Mus musculus Membrane-anchored junction protein (Majin) [Q9D992]

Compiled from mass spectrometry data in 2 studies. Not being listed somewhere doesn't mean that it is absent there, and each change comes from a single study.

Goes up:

  sorted male germ cells from mouse testis; zygotene vs leptotene spermatocytes: quantified only in Zygotene (n=3)
  sorted male germ cells from mouse testis; early diplotene vs late pachytene spermatocytes: 1.6-fold (n=3)

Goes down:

  sorted male germ cells from mouse testis; round spermatids vs late diplotene spermatocytes: 2-fold (n=3)

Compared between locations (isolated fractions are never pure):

  Mus musculus membranes; lung vs liver: 3-fold lower (n=3)